# 2-Oxoglutaric acid (entries 1 to 213 of 639)

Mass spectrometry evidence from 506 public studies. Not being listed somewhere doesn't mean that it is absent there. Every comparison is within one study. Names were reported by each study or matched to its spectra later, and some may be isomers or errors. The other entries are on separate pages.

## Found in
* blood plasma (Homo sapiens) — 49 studies
* blood serum (Homo sapiens) — 26 studies
* liver (Mus musculus) — 25 studies
* blood serum (Mus musculus) — 25 studies
* blood plasma (Mus musculus) — 24 studies
* feces (Homo sapiens) — 13 studies
* infected red blood cells (Plasmodium falciparum with Homo sapiens) — 13 studies
* urine (Homo sapiens) — 12 studies
* heart (Mus musculus) — 9 studies
* feces (Mus musculus) — 7 studies
* bone marrow-derived macrophages (Mus musculus) — 7 studies
* cultured cells (Escherichia coli) — 6 studies
* MCF-7 cells (Homo sapiens) — 6 studies
* cecal contents (Mus musculus) — 6 studies
* cultured cells (Saccharomyces cerevisiae) — 6 studies
* red blood cells (Homo sapiens) — 5 studies
* skeletal muscle (Mus musculus) — 5 studies
* lung (Mus musculus) — 5 studies
* kidney (Mus musculus) — 5 studies
* spleen (Mus musculus) — 5 studies
* blood plasma (Rattus norvegicus) — 5 studies
* cerebrospinal fluid (Homo sapiens) — 4 studies
* liver (Homo sapiens) — 4 studies
* K562 cells (Homo sapiens) — 4 studies
* cerebrospinal fluid (Mus musculus) — 4 studies
* hippocampus (Mus musculus) — 4 studies
* hippocampus (Rattus norvegicus) — 4 studies
* liver (Rattus norvegicus) — 4 studies
* feces (microbial community with Homo sapiens) — 4 studies
* U2OS cells (Homo sapiens) — 3 studies
* MDA-MB-231 cells (Homo sapiens) — 3 studies
* brain (Mus musculus) — 3 studies
* quadriceps muscle (Mus musculus) — 3 studies
* urine (Mus musculus) — 3 studies
* cecum (Mus musculus) — 3 studies
* urine (Rattus norvegicus) — 3 studies
* cultured cells (Streptococcus mutans) — 3 studies
* leaf (Arabidopsis thaliana) — 2 studies
* root (Arabidopsis thaliana) — 2 studies
* skeletal muscle (Bos taurus) — 2 studies
* L1 larva (Caenorhabditis elegans) — 2 studies
* larva (Danio rerio) — 2 studies
* liver (Danio rerio) — 2 studies
* whole body (Drosophila melanogaster) — 2 studies
* head (Drosophila melanogaster) — 2 studies
* stomach cancer cell lines (Homo sapiens) — 2 studies
* thyroid cancer cells (Homo sapiens) — 2 studies
* urinary tract cancer cells (Homo sapiens) — 2 studies
* pancreas (Homo sapiens) — 2 studies
* MDA-MB-468 cells (Homo sapiens) — 2 studies
* saliva (Homo sapiens) — 2 studies
* breast milk (Homo sapiens) — 2 studies
* 786-O cells (Homo sapiens) — 2 studies
* PC-3 cells (Homo sapiens) — 2 studies
* platelets (Homo sapiens) — 2 studies
* blood (Homo sapiens) — 2 studies
* A375 cells (Homo sapiens) — 2 studies
* left ventricle (Homo sapiens) — 2 studies
* HEK293 cells (Homo sapiens) — 2 studies
* SEM cells (Homo sapiens) — 2 studies
* HEK293T cells (Homo sapiens) — 2 studies
* embryo (Hordeum vulgare) — 2 studies
* leaf (Lactuca sativa) — 2 studies
* gastrocnemius muscle (Mus musculus) — 2 studies
* CD8+ T cells (Mus musculus) — 2 studies
* cecal contents (Mus musculus with Clostridium sporogenes) — 2 studies
* feces (Mus musculus with Clostridium sporogenes) — 2 studies
* peritoneal macrophages (Mus musculus) — 2 studies
* colon (Mus musculus) — 2 studies
* spleen B cells (Mus musculus) — 2 studies
* retina (Mus musculus) — 2 studies
* cortex (Mus musculus) — 2 studies
* 3T3-L1 cells (Mus musculus) — 2 studies
* frontal cortex (Mus musculus) — 2 studies
* heart (Rattus norvegicus) — 2 studies
* right ventricle (Rattus norvegicus) — 2 studies
* lung (Rattus norvegicus) — 2 studies
* cultured cells (Salmonella enterica) — 2 studies
* cultured cells (Staphylococcus aureus) — 2 studies
* sea ice (microbial community) — 2 studies
* cultured cells (Acinetobacter johnsonii) — 1 study
* eggs (Aedes albopictus) — 1 study
* edible part (Allium cepa) — 1 study
* edible part (Allium sativum) — 1 study
* seedling (Arabidopsis thaliana) — 1 study
* shoot (Arabidopsis thaliana) — 1 study
* inflorescence (Arabidopsis thaliana) — 1 study
* cultured cells (Auxenochlorella protothecoides) — 1 study
* merozoites (Babesia divergens) — 1 study
* cultured cells (Bacillus subtilis) — 1 study
* blood plasma (Bos taurus) — 1 study
* uterine fluid (Bos taurus) — 1 study
* aortic endothelial cells (Bos taurus) — 1 study
* hypocotyl explant (Brassica napus) — 1 study
* root (Brassica napus with Plasmodiophora brassicae) — 1 study
* whole animal (Caenorhabditis elegans) — 1 study
* cultured cells (Candida albicans) — 1 study
* ileum (Canis lupus familiaris) — 1 study
* colon (Canis lupus familiaris) — 1 study
* rectum (Canis lupus familiaris) — 1 study
* blood serum (Canis lupus familiaris) — 1 study
* MDCK cells (Canis lupus familiaris) — 1 study
* cultured cells (Chlamydomonas reinhardtii) — 1 study
* edible part (Cicer arietinum) — 1 study
* mother bulb (Corydalis yanhusuo) — 1 study
* son bulb (Corydalis yanhusuo) — 1 study
* cultured cells (Cryptococcus neoformans) — 1 study
* root (Cynodon transvaalensis with Belonolaimus longicaudatus) — 1 study
* embryo (Danio rerio) — 1 study
* brain (Danio rerio) — 1 study
* eye (Danio rerio) — 1 study
* fin (Danio rerio) — 1 study
* heart (Danio rerio) — 1 study
* intestine (Danio rerio) — 1 study
* muscle (Danio rerio) — 1 study
* blood serum (Danio rerio) — 1 study
* larva (Drosophila melanogaster) — 1 study
* whole body (Drosophila pseudoobscura) — 1 study
* whole body (Drosophila sechellia) — 1 study
* whole body (Drosophila simulans) — 1 study
* larva (Duponchelia fovealis) — 1 study
* fruit (Eriobotrya japonica) — 1 study
* feces (Felis catus) — 1 study
* cultured cells (Haemophilus influenzae) — 1 study
* latex (Hevea brasiliensis) — 1 study
* autonomic ganglia cancer cell lines (Homo sapiens) — 1 study
* biliary tract cancer cell lines (Homo sapiens) — 1 study
* bone cancer cell lines (Homo sapiens) — 1 study
* breast cancer cell lines (Homo sapiens) — 1 study
* central nervous system cancer cell lines (Homo sapiens) — 1 study
* endometrium cancer cell lines (Homo sapiens) — 1 study
* haematopoietic and lymphoid cancer cell lines (Homo sapiens) — 1 study
* kidney cancer cell lines (Homo sapiens) — 1 study
* large intestine cancer cell lines (Homo sapiens) — 1 study
* liver cancer cell lines (Homo sapiens) — 1 study
* lung cancer cell lines (Homo sapiens) — 1 study
* esophagus cancer cell lines (Homo sapiens) — 1 study
* ovary cancer cell lines (Homo sapiens) — 1 study
* pancreas cancer cell lines (Homo sapiens) — 1 study
* pleura cancer cell lines (Homo sapiens) — 1 study
* prostate cancer cell lines (Homo sapiens) — 1 study
* salivary gland cancer cell lines (Homo sapiens) — 1 study
* skin cancer cell lines (Homo sapiens) — 1 study
* soft tissue cancer cell lines (Homo sapiens) — 1 study
* upper aerodigestive tract cancer cell lines (Homo sapiens) — 1 study
* breast (Homo sapiens) — 1 study
* glioma cells (Homo sapiens) — 1 study
* small airway epithelial cells (Homo sapiens with Human metapneumovirus) — 1 study
* AML cell lines (Homo sapiens) — 1 study
* armpit skin surface (Homo sapiens) — 1 study
* HL-60 cells (Homo sapiens) — 1 study
* prostate (Homo sapiens) — 1 study
* lung fibroblasts (Homo sapiens) — 1 study
* muscle (Homo sapiens) — 1 study
* skeletal muscle (Homo sapiens) — 1 study
* DIPG cells (Homo sapiens) — 1 study
* HepG2 cells (Homo sapiens) — 1 study
* neuroblastoma cell lines (Homo sapiens) — 1 study
* osteosarcoma cell lines (Homo sapiens) — 1 study
* ovarian cancer cell lines (Homo sapiens) — 1 study
* pancreatic cancer cell lines (Homo sapiens) — 1 study
* soft tissue sarcoma cells (Homo sapiens) — 1 study
* upper aerodigestive cancer cells (Homo sapiens) — 1 study
* skin fibroblasts (Homo sapiens) — 1 study
* cord blood plasma (Homo sapiens) — 1 study
* blood serum (Homo sapiens with Plasmodium falciparum) — 1 study
* fibroblasts (Homo sapiens) — 1 study
* NCI/ADR-RES cells (Homo sapiens) — 1 study
* 8988T cells (Homo sapiens) — 1 study
* blood platelets (Homo sapiens) — 1 study
* HT-1080 cells (Homo sapiens) — 1 study
* HaCaT cells (Homo sapiens) — 1 study
* HK-2 cells (Homo sapiens) — 1 study
* 786-M1A cells (Homo sapiens) — 1 study
* 786-M2A cells (Homo sapiens) — 1 study
* HOG cells (Homo sapiens) — 1 study
* brain organoids (Homo sapiens) — 1 study
* midbrain organoids (Homo sapiens) — 1 study
* neutrophils (Homo sapiens) — 1 study
* hPSC-derived Schwann cells (Homo sapiens) — 1 study
* fallopian tube epithelial cells (Homo sapiens) — 1 study
* ovarian cancer cells (Homo sapiens) — 1 study
* BIN-67 cells (Homo sapiens) — 1 study
* UOK262 cells (Homo sapiens) — 1 study
* amniotic fluid (Homo sapiens) — 1 study
* ICC21 cells (Homo sapiens) — 1 study
* prostate tumor xenograft (Homo sapiens with Mus musculus) — 1 study
* multiple myeloma cells (Homo sapiens) — 1 study
* SGBS cells (Homo sapiens) — 1 study
* SGBS adipocytes (Homo sapiens) — 1 study
* peripheral blood mononuclear cells (Homo sapiens) — 1 study
* tumor-associated myeloid cells (Homo sapiens) — 1 study
* colorectal cancer cells (Homo sapiens) — 1 study
* rectal tumor (Homo sapiens) — 1 study
* KURAMOCHI cells (Homo sapiens) — 1 study
* xenograft tumor (Homo sapiens with Mus musculus) — 1 study
* CD8 CAR-T cells (Homo sapiens) — 1 study
* primary tumor (Homo sapiens) — 1 study
* metastatic tumor (Homo sapiens) — 1 study
* JHOC-5 cells (Homo sapiens) — 1 study
* skin-derived cells (Homo sapiens) — 1 study
* BT-474 cells (Homo sapiens) — 1 study
* CAL-120 cells (Homo sapiens) — 1 study
* HCC1806 cells (Homo sapiens) — 1 study
* Hs 578T cells (Homo sapiens) — 1 study
* SUM159PT cells (Homo sapiens) — 1 study
* pulmonary artery smooth muscle cells (Homo sapiens) — 1 study
* lymphoblastoid cells (Homo sapiens) — 1 study
* iPSC-derived cardiomyocytes (Homo sapiens) — 1 study
* MIA PaCa-2 cells (Homo sapiens) — 1 study
* red blood cells (Homo sapiens with Plasmodium falciparum) — 1 study
* CAR-T cells (Homo sapiens) — 1 study
* vitreous humor (Homo sapiens) — 1 study